## Proteome of vehicle-treated rat NR8383 alveolar macrophages [1-404 of 1214]

Rat NR8383 alveolar macrophages were kept for 24 h in serum-free medium with DMSO, the solvent used for a proprotein convertase inhibitor, and then lysed for label-free proteomics. Proprotein convertases are proteases that cleave precursor proteins into their active forms, and these cells were the control for treatments with the inhibitor and with Poly(I:C).

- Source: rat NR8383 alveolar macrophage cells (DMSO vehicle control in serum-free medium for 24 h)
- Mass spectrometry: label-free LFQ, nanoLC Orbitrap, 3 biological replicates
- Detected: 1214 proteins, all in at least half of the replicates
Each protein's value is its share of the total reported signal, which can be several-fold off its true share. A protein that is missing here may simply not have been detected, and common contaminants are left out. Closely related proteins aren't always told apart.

rank,gene,description,abundance (%),found_in
1,Actg1,"Actin, cytoplasmic 2",6.5,3/3
2,Gapdh,Glyceraldehyde-3-phosphate dehydrogenase,3,3/3
3,Pkm,Pyruvate kinase PKM,2.5,3/3
4,Capg,Macrophage-capping protein,1.9,3/3
5,Hspa8,Heat shock cognate 71 kDa protein,1.8,3/3
6,Vim,Vimentin,1.3,3/3
7,Anxa2,Annexin A2,1.3,3/3
8,Atp5f1b,"ATP synthase F(1) complex catalytic subunit beta, mitochondrial",1.2,3/3
9,Hsp90ab1,Heat shock protein HSP 90-beta,1.2,3/3
10,Cltc,Clathrin heavy chain 1,1.1,3/3
11,Anxa5,Annexin A5,1.1,3/3
12,Eef1a1,Elongation factor 1-alpha 1,1.1,3/3
13,Tuba1c,Tubulin alpha-1C chain,1,3/3
14,Atp5f1a,"ATP synthase F(1) complex subunit alpha, mitochondrial",1,3/3
15,Vat1,Synaptic vesicle membrane protein VAT-1 homolog,1,3/3
16,Lgals3,Galectin-3,0.98,3/3
17,Anxa1,Annexin A1,0.98,3/3
18,Lmna,Prelamin-A/C,0.9,3/3
19,Arhgdia,Rho GDP-dissociation inhibitor 1,0.84,3/3
20,Tubb4b,Tubulin beta-4B chain,0.82,3/3
21,Psap,Prosaposin,0.8,3/3
22,Ppia,Peptidyl-prolyl cis-trans isomerase A,0.8,3/3
23,Eno1,Alpha-enolase,0.75,3/3
24,Fth1,Ferritin heavy chain,0.71,3/3
25,G6pdx,Glucose-6-phosphate 1-dehydrogenase,0.68,3/3
26,Prdx1,Peroxiredoxin-1,0.68,3/3
27,Ftl1/Ripor2,Ferritin light chain 1,0.66,3/3
28,Pgd,"6-phosphogluconate dehydrogenase, decarboxylating",0.64,3/3
29,Vcp,Transitional endoplasmic reticulum ATPase,0.62,3/3
30,Tpi1,Triosephosphate isomerase,0.61,3/3
31,Ctsb,Cathepsin B,0.59,3/3
32,Hspa5,Endoplasmic reticulum chaperone BiP,0.59,3/3
33,H2aj/H2ac25/H2ac18,Histone H2A.J,0.58,3/3
34,Ywhae,14-3-3 protein epsilon,0.57,3/3
35,Aldoa,Fructose-bisphosphate aldolase A,0.55,3/3
36,Hsp90aa1,Heat shock protein HSP 90-alpha,0.55,3/3
37,Prdx4,Peroxiredoxin-4,0.5,3/3
38,Pgk1,Phosphoglycerate kinase 1,0.5,3/3
39,Anxa6,Annexin A6,0.48,3/3
40,Hspa9,"Stress-70 protein, mitochondrial",0.46,3/3
41,Eef2,Elongation factor 2,0.44,3/3
42,Nme1,Nucleoside diphosphate kinase A,0.44,3/3
43,Eif4a2,Eukaryotic initiation factor 4A-II,0.39,3/3
44,Sod1,Superoxide dismutase [Cu-Zn],0.39,3/3
45,Mdh2,"Malate dehydrogenase, mitochondrial",0.37,3/3
46,Anxa4,Annexin A4,0.37,3/3
47,Tpm3,Tropomyosin alpha-3 chain,0.36,3/3
48,Ldha,L-lactate dehydrogenase A chain,0.36,3/3
49,Msn,Moesin,0.35,3/3
50,Prdx5,"Peroxiredoxin-5, mitochondrial",0.35,3/3
51,Uba1,Ubiquitin-like modifier-activating enzyme 1,0.35,3/3
52,Dync1h1,Cytoplasmic dynein 1 heavy chain 1,0.34,3/3
53,Tkt,Transketolase,0.33,3/3
54,Tagln2,Transgelin-2,0.33,3/3
55,Txn,Thioredoxin,0.32,3/3
56,Actn4,Alpha-actinin-4,0.31,3/3
57,Hmox1,Heme oxygenase 1,0.31,3/3
58,Rpl13,Large ribosomal subunit protein eL13,0.3,3/3
59,Tubb5,Tubulin beta-5 chain,0.3,3/3
60,Hsp90b1,Endoplasmin,0.3,3/3
61,Akr1b7,Aldo-keto reductase family 1 member B7,0.3,3/3
62,Lyz1/Lyz2,Lysozyme C-1,0.3,3/3
63,Pnp,Purine nucleoside phosphorylase,0.29,3/3
64,Myh9,Myosin-9,0.28,3/3
65,Actr3,Actin-related protein 3,0.28,3/3
66,Ctsd,Cathepsin D,0.28,3/3
67,Rnh1,Ribonuclease inhibitor,0.27,3/3
68,Atp6v1b2,"V-type proton ATPase subunit B, brain isoform",0.26,3/3
69,Fabp5,Fatty acid-binding protein 5,0.26,3/3
70,Got2,"Aspartate aminotransferase, mitochondrial",0.26,3/3
71,Gdi2,Rab GDP dissociation inhibitor beta,0.25,3/3
72,Dpysl2,Dihydropyrimidinase-related protein 2,0.25,3/3
73,Gpi,Glucose-6-phosphate isomerase,0.24,3/3
74,Eef1g,Elongation factor 1-gamma,0.24,3/3
75,Esyt1,Extended synaptotagmin-1,0.24,3/3
76,Aco2,"Aconitate hydratase, mitochondrial",0.24,3/3
77,Eef1d,Elongation factor 1-delta,0.24,3/3
78,Acta1/Actc1/Actg2/…,"Actin, alpha skeletal muscle",0.24,3/3
79,Plec,Plectin,0.24,3/3
80,P4hb,Protein disulfide-isomerase,0.23,3/3
81,Pls3,Plastin-3,0.23,3/3
82,Ptpn6,Tyrosine-protein phosphatase non-receptor type 6,0.23,3/3
83,Hk3,Hexokinase-3,0.23,3/3
84,Rpsa,Small ribosomal subunit protein uS2,0.23,3/3
85,Lta4h,Leukotriene A-4 hydrolase,0.22,3/3
86,Cct3,T-complex protein 1 subunit gamma,0.22,3/3
87,Gda,Guanine deaminase,0.22,3/3
88,Pgam1,Phosphoglycerate mutase 1,0.22,3/3
89,Rps8,Small ribosomal subunit protein eS8,0.21,3/3
90,Phb1,Prohibitin 1,0.21,3/3
91,Acaca,Acetyl-CoA carboxylase 1,0.21,3/3
92,Kpnb1,Importin subunit beta-1,0.21,3/3
93,Pdia6,Protein disulfide-isomerase A6,0.2,3/3
94,H4c2,Histone H4,0.2,3/3
95,Akr1a1,Aldo-keto reductase family 1 member A1,0.2,3/3
96,Taldo1,Transaldolase,0.2,3/3
97,Phb2,Prohibitin-2,0.2,3/3
98,Pfkl,"ATP-dependent 6-phosphofructokinase, liver type",0.2,3/3
99,Ctsz,Cathepsin Z,0.2,3/3
100,Pygl,"Glycogen phosphorylase, liver form",0.19,3/3
101,Got1,"Aspartate aminotransferase, cytoplasmic",0.19,3/3
102,Cap1,Adenylyl cyclase-associated protein 1,0.19,3/3
103,Snd1,Staphylococcal nuclease domain-containing protein 1,0.19,3/3
104,Pdia3,Protein disulfide-isomerase A3,0.19,3/3
105,Gsn,Gelsolin,0.19,3/3
106,Rack1,Small ribosomal subunit protein RACK1,0.19,3/3
107,Pgls,6-phosphogluconolactonase,0.19,3/3
108,Rtn4,Reticulon-4,0.19,3/3
109,Pgm1,Phosphoglucomutase-1,0.18,3/3
110,Atic,Bifunctional purine biosynthesis protein ATIC,0.18,3/3
111,Rpl4,Large ribosomal subunit protein uL4,0.18,3/3
112,Calm3/Calm2/Calm1,Calmodulin-3,0.18,3/3
113,Rab7a,Ras-related protein Rab-7a,0.17,3/3
114,Q00715,Histone H2B type 1,0.17,3/3
115,Ctsc,Dipeptidyl peptidase 1,0.17,3/3
116,Mvp,Major vault protein,0.17,3/3
117,Acadl,"Long-chain specific acyl-CoA dehydrogenase, mitochondrial",0.17,3/3
118,Hnrnpm,Heterogeneous nuclear ribonucleoprotein M,0.17,3/3
119,Psma1,Proteasome subunit alpha type-1,0.17,3/3
120,Capza2,F-actin-capping protein subunit alpha-2,0.17,3/3
121,Actr2,Actin-related protein 2,0.17,3/3
122,Hk2,Hexokinase-2,0.16,3/3
123,Pfn1,Profilin-1,0.16,3/3
124,Rps3,Small ribosomal subunit protein uS3,0.16,3/3
125,Trpv2,Transient receptor potential cation channel subfamily V member 2,0.15,3/3
126,Pfkp,"ATP-dependent 6-phosphofructokinase, platelet type",0.15,3/3
127,Eif3a,Eukaryotic translation initiation factor 3 subunit A,0.15,3/3
128,Psmc2,26S proteasome regulatory subunit 7,0.15,3/3
129,Cstb,Cystatin-B,0.15,3/3
130,Rpl7,Large ribosomal subunit protein uL30,0.15,3/3
131,Anpep,Aminopeptidase N,0.15,3/3
132,Hspa4,Heat shock 70 kDa protein 4,0.14,3/3
133,Hnrnpa2b1,Heterogeneous nuclear ribonucleoproteins A2/B1,0.14,3/3
134,Tars1,"Threonine--tRNA ligase 1, cytoplasmic",0.14,3/3
135,Clic1,Chloride intracellular channel protein 1,0.14,3/3
136,Ptprc,Receptor-type tyrosine-protein phosphatase C,0.14,3/3
137,Lrrc59,Leucine-rich repeat-containing protein 59,0.14,3/3
138,Serpinb1a,Leukocyte elastase inhibitor A,0.14,3/3
139,Wdr1,WD repeat-containing protein 1,0.14,3/3
140,Mgll,Monoglyceride lipase,0.14,3/3
141,Actn1,Alpha-actinin-1,0.14,3/3
142,Cct2,T-complex protein 1 subunit beta,0.14,3/3
143,Gaa,Lysosomal alpha-glucosidase,0.13,3/3
144,Sod2,"Superoxide dismutase [Mn], mitochondrial",0.13,3/3
145,Arpc2,Actin-related protein 2/3 complex subunit 2,0.13,3/3
146,Grn,Progranulin,0.13,3/3
147,Rps27a,Ubiquitin-ribosomal protein eS31 fusion protein,0.13,3/3
148,Ogdh,2-oxoglutarate dehydrogenase complex component E1,0.13,3/3
149,Uqcrc1,"Cytochrome b-c1 complex subunit 1, mitochondrial",0.13,3/3
150,Aars1,"Alanine--tRNA ligase, cytoplasmic",0.13,3/3
151,Gars1,Glycine--tRNA ligase,0.13,3/3
152,Rps9,Small ribosomal subunit protein uS4,0.13,3/3
153,Pdha1,"Pyruvate dehydrogenase E1 component subunit alpha, somatic form, mitochondrial",0.13,3/3
154,P16391,"RT1 class I histocompatibility antigen, AA alpha chain",0.12,3/3
155,Nampt,Nicotinamide phosphoribosyltransferase,0.12,3/3
156,Cndp2,Cytosolic non-specific dipeptidase,0.12,3/3
157,Cct5,T-complex protein 1 subunit epsilon,0.12,3/3
158,Coro1b,Coronin-1B,0.12,3/3
159,Slc25a5,ADP/ATP translocase 2,0.12,3/3
160,Gpnmb,Transmembrane glycoprotein NMB,0.12,3/3
161,Hspd1,"60 kDa heat shock protein, mitochondrial",0.12,3/3
162,Prdx2,Peroxiredoxin-2,0.12,3/3
163,Eif5a,Eukaryotic translation initiation factor 5A-1,0.12,3/3
164,Gpd2,"Glycerol-3-phosphate dehydrogenase, mitochondrial",0.12,3/3
165,Vwa5a,von Willebrand factor A domain-containing protein 5A,0.12,3/3
166,Atp6v1e1,V-type proton ATPase subunit E 1,0.12,3/3
167,Cyb5a,Cytochrome b5,0.12,3/3
168,Tufm,"Elongation factor Tu, mitochondrial",0.12,3/3
169,Eif3b,Eukaryotic translation initiation factor 3 subunit B,0.12,3/3
170,Idh1,Isocitrate dehydrogenase [NADP] cytoplasmic,0.12,3/3
171,Aprt,Adenine phosphoribosyltransferase,0.12,3/3
172,Rpl12,Large ribosomal subunit protein uL11,0.11,3/3
173,Capn2,Calpain-2 catalytic subunit,0.11,3/3
174,Capzb,F-actin-capping protein subunit beta,0.11,3/3
175,Glud1,"Glutamate dehydrogenase 1, mitochondrial",0.11,3/3
176,Myl6,Myosin light polypeptide 6,0.11,3/3
177,Rars1,"Arginine--tRNA ligase, cytoplasmic",0.11,3/3
178,Anxa3,Annexin A3,0.11,3/3
179,Mdh1,"Malate dehydrogenase, cytoplasmic",0.11,3/3
180,Ak2,"Adenylate kinase 2, mitochondrial",0.11,3/3
181,Nagk,N-acetyl-D-glucosamine kinase,0.11,3/3
182,Etfb,Electron transfer flavoprotein subunit beta,0.11,3/3
183,Cfl1,Cofilin-1,0.11,3/3
184,Dars1,"Aspartate--tRNA ligase, cytoplasmic",0.11,3/3
185,S100a11,Protein S100-A11,0.11,3/3
186,Arpc1b,Actin-related protein 2/3 complex subunit 1B,0.11,3/3
187,Cct4,T-complex protein 1 subunit delta,0.11,3/3
188,Atp1a1,Sodium/potassium-transporting ATPase subunit alpha-1,0.11,3/3
189,Qars1,Glutamine--tRNA ligase,0.11,3/3
190,Cd36,Platelet glycoprotein 4,0.11,3/3
191,Glod4,Glyoxalase domain-containing protein 4,0.1,3/3
192,Calr,Calreticulin,0.1,3/3
193,Aldh2,"Aldehyde dehydrogenase, mitochondrial",0.1,3/3
194,Vdac1,Non-selective voltage-gated ion channel VDAC1,0.1,3/3
195,Arf5/Arf4,ADP-ribosylation factor 5,0.1,3/3
196,Psmd1,26S proteasome non-ATPase regulatory subunit 1,0.1,3/3
197,Smc1a,Structural maintenance of chromosomes protein 1A,0.098,3/3
198,Renbp,N-acylglucosamine 2-epimerase,0.096,3/3
199,Lonp1,"Lon protease homolog, mitochondrial",0.096,3/3
200,Pld3,5'-3' exonuclease PLD3,0.095,3/3
201,Hnrnpk,Heterogeneous nuclear ribonucleoprotein K,0.095,3/3
202,Psmb10,Proteasome subunit beta type-10,0.095,3/3
203,Tcp1,T-complex protein 1 subunit alpha,0.094,3/3
204,Cbr1,Carbonyl reductase [NADPH] 1,0.094,3/3
205,Ddx39b,Spliceosome RNA helicase Ddx39b,0.094,3/3
206,Rps14,Small ribosomal subunit protein uS11,0.093,3/3
207,Aldh16a1,Aldehyde dehydrogenase family 16 member A1,0.093,3/3
208,Pepd,Xaa-Pro dipeptidase,0.093,3/3
209,Aldh9a1,4-trimethylaminobutyraldehyde dehydrogenase,0.092,3/3
210,Pa2g4,Proliferation-associated protein 2G4,0.091,3/3
211,Vcl,Vinculin,0.091,3/3
212,Vars1,Valine--tRNA ligase,0.09,3/3
213,Yars1,"Tyrosine--tRNA ligase, cytoplasmic",0.09,3/3
214,Coro7,Coronin-7,0.09,3/3
215,Cd44,CD44 antigen,0.09,3/3
216,Atp5mf,"ATP synthase F(0) complex subunit f, mitochondrial",0.089,3/3
217,Pdcd6ip,Programmed cell death 6-interacting protein,0.087,3/3
218,Fabp4,"Fatty acid-binding protein, adipocyte",0.086,3/3
219,Rhoa,Transforming protein RhoA,0.086,3/3
220,Eif3d,Eukaryotic translation initiation factor 3 subunit D,0.086,3/3
221,Rps3a,Small ribosomal subunit protein eS1,0.086,3/3
222,M6pr,Cation-dependent mannose-6-phosphate receptor,0.086,3/3
223,Dlst,"Dihydrolipoyllysine-residue succinyltransferase component of 2-oxoglutarate dehydrogenase complex, mitochondrial",0.086,3/3
224,Gnai2,Guanine nucleotide-binding protein G(i) subunit alpha-2,0.085,3/3
225,Dstn,Destrin,0.085,3/3
226,Ran/Rasl2-9,GTP-binding nuclear protein Ran,0.085,3/3
227,Psmc5,26S proteasome regulatory subunit 8,0.084,3/3
228,Hnrnpf,Heterogeneous nuclear ribonucleoprotein F,0.083,3/3
229,Pafah1b1,Platelet-activating factor acetylhydrolase IB subunit alpha,0.083,3/3
230,Psme1,Proteasome activator complex subunit 1,0.083,3/3
231,Eif2s3y,"Eukaryotic translation initiation factor 2 subunit 3, Y-linked",0.081,3/3
232,Rab5a,Ras-related protein Rab-5A,0.081,3/3
233,Tuba1b,Tubulin alpha-1B chain,0.081,3/3
234,Eif3c,Eukaryotic translation initiation factor 3 subunit C,0.08,3/3
235,Dnm2,Dynamin-2,0.08,3/3
236,Pdcd6,Programmed cell death protein 6,0.079,3/3
237,Fkbp1a,Peptidyl-prolyl cis-trans isomerase FKBP1A,0.079,3/3
238,Gpx1,Glutathione peroxidase 1,0.078,3/3
239,Atp6v0a1,V-type proton ATPase 116 kDa subunit a 1,0.077,3/3
240,Rpl30,Large ribosomal subunit protein eL30,0.077,3/3
241,Arl6ip5,PRA1 family protein 3,0.077,3/3
242,Rab6a,Ras-related protein Rab-6A,0.077,3/3
243,Sirpa,Tyrosine-protein phosphatase non-receptor type substrate 1,0.076,3/3
244,Ppp2ca/Ppp2cb,Serine/threonine-protein phosphatase 2A catalytic subunit alpha isoform,0.076,3/3
245,Lap3,Cytosol aminopeptidase,0.075,3/3
246,Immt,MICOS complex subunit Mic60,0.075,3/3
247,Ostf1,Osteoclast-stimulating factor 1,0.074,3/3
248,Psmd11,26S proteasome non-ATPase regulatory subunit 11,0.074,3/3
249,Cs,"Citrate synthase, mitochondrial",0.074,3/3
250,Hnrnpu,Heterogeneous nuclear ribonucleoprotein U,0.073,3/3
251,Otub1,Ubiquitin thioesterase OTUB1,0.073,3/3
252,Ap2a2,AP-2 complex subunit alpha-2,0.073,3/3
253,Oat,"Ornithine aminotransferase, mitochondrial",0.072,3/3
254,Pabpc1,Polyadenylate-binding protein 1,0.072,3/3
255,Hadha,"Trifunctional enzyme subunit alpha, mitochondrial",0.072,3/3
256,Rac1,Ras-related C3 botulinum toxin substrate 1,0.072,3/3
257,Pcyt1a/Pcyt1b,Choline-phosphate cytidylyltransferase A,0.071,3/3
258,Eif6,Eukaryotic translation initiation factor 6,0.071,3/3
259,Nsfl1c,NSFL1 cofactor p47,0.071,3/3
260,Rpl5,Large ribosomal subunit protein uL18,0.071,3/3
261,Stip1,Stress-induced-phosphoprotein 1,0.071,3/3
262,Map1s,Microtubule-associated protein 1S,0.07,3/3
263,Snx1,Sorting nexin-1,0.069,3/3
264,Hpcal1,Hippocalcin-like protein 1,0.069,3/3
265,Sec31a,Protein transport protein Sec31A,0.068,3/3
266,Pak2,Serine/threonine-protein kinase PAK 2,0.068,3/3
267,Ccdc22,Coiled-coil domain-containing protein 22,0.068,3/3
268,Rab14,Ras-related protein Rab-14,0.067,3/3
269,Mogs,Mannosyl-oligosaccharide glucosidase,0.067,3/3
270,Rplp0,Large ribosomal subunit protein uL10,0.067,3/3
271,Hck,Tyrosine-protein kinase HCK,0.067,3/3
272,Pdlim1,PDZ and LIM domain protein 1,0.067,3/3
273,Dpp3,Dipeptidyl peptidase 3,0.067,3/3
274,Niban2,Protein Niban 2,0.066,3/3
275,Ybx1,Y-box-binding protein 1,0.066,3/3
276,Lpl,Lipoprotein lipase,0.066,3/3
277,Por,NADPH--cytochrome P450 reductase,0.065,3/3
278,Psmd2,26S proteasome non-ATPase regulatory subunit 2,0.065,3/3
279,Ero1a,ERO1-like protein alpha,0.064,3/3
280,Gstp1,Glutathione S-transferase P,0.064,3/3
281,Ak4,"Adenylate kinase 4, mitochondrial",0.064,3/3
282,Prdx6,Peroxiredoxin-6,0.064,3/3
283,Hprt1,Hypoxanthine-guanine phosphoribosyltransferase,0.063,3/3
284,Rlc-a/Myl12b,Myosin regulatory light chain RLC-A,0.063,3/3
285,Phgdh,D-3-phosphoglycerate dehydrogenase,0.063,3/3
286,Hsd17b4,Peroxisomal multifunctional enzyme type 2,0.062,3/3
287,Itgad,Integrin alpha-D,0.062,3/3
288,Copb2,Coatomer subunit beta',0.062,3/3
289,Oplah,5-oxoprolinase,0.062,3/3
290,Impa1,Inositol monophosphatase 1,0.062,3/3
291,Rtn3,Reticulon-3,0.061,3/3
292,Lasp1,LIM and SH3 domain protein 1,0.061,3/3
293,Syncrip,Heterogeneous nuclear ribonucleoprotein Q,0.061,3/3
294,Bag6,Large proline-rich protein BAG6,0.06,3/3
295,Pygb,"Glycogen phosphorylase, brain form",0.059,3/3
296,Eif2s1,Eukaryotic translation initiation factor 2 subunit 1,0.059,3/3
297,Rpl7a,Large ribosomal subunit protein eL8,0.059,3/3
298,Sptan1,"Spectrin alpha chain, non-erythrocytic 1",0.059,3/3
299,Hsd17b10,3-hydroxyacyl-CoA dehydrogenase type-2,0.059,3/3
300,Mat2a,S-adenosylmethionine synthase isoform type-2,0.059,3/3
301,Trap1,"Heat shock protein 75 kDa, mitochondrial",0.058,3/3
302,Comt,Catechol O-methyltransferase,0.058,3/3
303,Cat,Catalase,0.058,3/3
304,Asns,Asparagine synthetase [glutamine-hydrolyzing],0.057,3/3
305,Txnrd1,"Thioredoxin reductase 1, cytoplasmic",0.057,3/3
306,Ywhaz,14-3-3 protein zeta/delta,0.057,3/3
307,Tpp1,Tripeptidyl-peptidase 1,0.057,3/3
308,Atp5pb,"ATP synthase peripheral stalk subunit b, mitochondrial",0.057,3/3
309,Psmb8,Proteasome subunit beta type-8,0.057,3/3
310,Ncf2,Neutrophil cytosol factor 2,0.057,3/3
311,Dctn1,Dynactin subunit 1,0.057,3/3
312,Arl8b,ADP-ribosylation factor-like protein 8B,0.057,3/3
313,Psmc3,26S proteasome regulatory subunit 6A,0.057,3/3
314,Rpl18a,Large ribosomal subunit protein eL20,0.056,3/3
315,Rplp2,Large ribosomal subunit protein P2,0.056,3/3
316,Pc,"Pyruvate carboxylase, mitochondrial",0.056,3/3
317,Hnrnpa3,Heterogeneous nuclear ribonucleoprotein A3,0.056,3/3
318,Ddost,Dolichyl-diphosphooligosaccharide--protein glycosyltransferase 48 kDa subunit,0.056,3/3
319,Septin2,Septin-2,0.056,3/3
320,Bin2,Bridging integrator 2,0.056,3/3
321,Acaa2,"3-ketoacyl-CoA thiolase, mitochondrial",0.055,3/3
322,Pdhb,"Pyruvate dehydrogenase E1 component subunit beta, mitochondrial",0.055,3/3
323,Eif4h,Eukaryotic translation initiation factor 4H,0.055,3/3
324,Rps4x,Small ribosomal subunit protein eS4,0.055,3/3
325,Actb,"Actin, cytoplasmic 1",0.055,2/3
326,Tor1aip1,Torsin-1A-interacting protein 1,0.054,3/3
327,Tpt1,Translationally-controlled tumor protein,0.054,3/3
328,Hadhb,"Trifunctional enzyme subunit beta, mitochondrial",0.054,3/3
329,Slc25a4,ADP/ATP translocase 1,0.054,3/3
330,Wars1,"Tryptophan--tRNA ligase, cytoplasmic",0.054,3/3
331,Macf1,Microtubule-actin cross-linking factor 1,0.054,3/3
332,Gusb,Beta-glucuronidase,0.053,3/3
333,Arhgef2,Rho guanine nucleotide exchange factor 2,0.053,3/3
334,Ahcy,Adenosylhomocysteinase,0.053,3/3
335,Rpl18,Large ribosomal subunit protein eL18,0.053,3/3
336,Rpn1,Dolichyl-diphosphooligosaccharide--protein glycosyltransferase subunit 1,0.053,3/3
337,Cotl1,Coactosin-like protein,0.053,3/3
338,Copb1,Coatomer subunit beta,0.052,3/3
339,Prkcd,Protein kinase C delta type,0.052,3/3
340,Rps5,Small ribosomal subunit protein uS7,0.052,3/3
341,Hnrnph2,Heterogeneous nuclear ribonucleoprotein H2,0.052,3/3
342,Rab1b,Ras-related protein Rab-1B,0.052,3/3
343,Rps25,Small ribosomal subunit protein eS25,0.051,3/3
344,Rab11b/Rab11a,Ras-related protein Rab-11B,0.051,3/3
345,Pgp,Glycerol-3-phosphate phosphatase,0.051,3/3
346,Psma5,Proteasome subunit alpha type-5,0.051,3/3
347,Naga,Alpha-N-acetylgalactosaminidase,0.05,3/3
348,Stat3,Signal transducer and activator of transcription 3,0.05,3/3
349,Rps11,Small ribosomal subunit protein uS17,0.05,3/3
350,Psmb1,Proteasome subunit beta type-1,0.05,3/3
351,Idh3a,"Isocitrate dehydrogenase [NAD] subunit alpha, mitochondrial",0.05,3/3
352,Arhgef1,Rho guanine nucleotide exchange factor 1,0.05,3/3
353,Dok3,Docking protein 3,0.05,3/3
354,Atp2a2,Sarcoplasmic/endoplasmic reticulum calcium ATPase 2,0.049,3/3
355,Rps6,Small ribosomal subunit protein eS6,0.049,3/3
356,Nup62,Nuclear pore glycoprotein p62,0.049,3/3
357,Cand1,Cullin-associated NEDD8-dissociated protein 1,0.049,3/3
358,Lrpprc,"Leucine-rich PPR motif-containing protein, mitochondrial",0.048,3/3
359,Prdx3,"Thioredoxin-dependent peroxide reductase, mitochondrial",0.048,3/3
360,Anp32b,Acidic leucine-rich nuclear phosphoprotein 32 family member B,0.048,3/3
361,Ppt1,Palmitoyl-protein thioesterase 1,0.048,3/3
362,Sars1,"Serine--tRNA ligase, cytoplasmic",0.048,3/3
363,Ywhag,14-3-3 protein gamma,0.048,3/3
364,Xpnpep1,Xaa-Pro aminopeptidase 1,0.048,3/3
365,Hdlbp,Vigilin,0.048,3/3
366,Eml2,Echinoderm microtubule-associated protein-like 2,0.047,3/3
367,Plbd2,Putative phospholipase B-like 2,0.047,3/3
368,Khsrp,Far upstream element-binding protein 2,0.047,3/3
369,Kars1,Lysine--tRNA ligase,0.047,3/3
370,Psme2,Proteasome activator complex subunit 2,0.047,3/3
371,Ubr4,E3 ubiquitin-protein ligase UBR4,0.047,3/3
372,Rab2a,Ras-related protein Rab-2A,0.046,3/3
373,Slc3a2,Amino acid transporter heavy chain SLC3A2,0.046,3/3
374,Etfa,"Electron transfer flavoprotein subunit alpha, mitochondrial",0.046,3/3
375,Aco1,Cytoplasmic aconitate hydratase,0.045,3/3
376,Nap1l1,Nucleosome assembly protein 1-like 1,0.045,3/3
377,Elob,Elongin-B,0.045,3/3
378,Sec11a,Signal peptidase complex catalytic subunit SEC11A,0.045,3/3
379,Sdha,"Succinate dehydrogenase [ubiquinone] flavoprotein subunit, mitochondrial",0.045,3/3
380,Ddb1,DNA damage-binding protein 1,0.045,3/3
381,Rps16,Small ribosomal subunit protein uS9,0.044,3/3
382,Snrnp200,U5 small nuclear ribonucleoprotein 200 kDa helicase,0.044,3/3
383,Psmc1,26S proteasome regulatory subunit 4,0.044,3/3
384,Rpl36,Large ribosomal subunit protein eL36,0.044,3/3
385,Blvra,Biliverdin reductase A,0.044,3/3
386,Dus3l,tRNA-dihydrouridine(47) synthase [NAD(P)(+)]-like,0.044,3/3
387,Pgrmc1,Membrane-associated progesterone receptor component 1,0.043,3/3
388,Tpm4,Tropomyosin alpha-4 chain,0.043,3/3
389,Myo1c,Unconventional myosin-Ic,0.043,3/3
390,Gnb2,Guanine nucleotide-binding protein G(I)/G(S)/G(T) subunit beta-2,0.043,3/3
391,Acaa1a/Acaa1b,"3-ketoacyl-CoA thiolase A, peroxisomal",0.043,3/3
392,Lnpep,Leucyl-cystinyl aminopeptidase,0.043,3/3
393,Idh2,"Isocitrate dehydrogenase [NADP], mitochondrial",0.043,3/3
394,Gfpt1,Glutamine--fructose-6-phosphate aminotransferase [isomerizing] 1,0.043,3/3
395,Capn1,Calpain-1 catalytic subunit,0.042,3/3
396,Acly,ATP-citrate synthase,0.042,3/3
397,Pebp1,Phosphatidylethanolamine-binding protein 1,0.042,3/3
398,Nono,Non-POU domain-containing octamer-binding protein,0.042,3/3
399,Myadm,Myeloid-associated differentiation marker,0.042,3/3
400,Dctn2,Dynactin subunit 2,0.042,3/3
401,Tmpo,"Lamina-associated polypeptide 2, isoform beta",0.042,3/3
402,Niban1,Protein Niban 1,0.042,3/3
403,Mfn2,Mitofusin-2,0.041,3/3
404,Tbxas1,Thromboxane-A synthase,0.041,3/3

Actin, glycolytic enzymes and chaperones dominate, with macrophage-associated proteins such as Capg, galectin-3 and prosaposin near the top.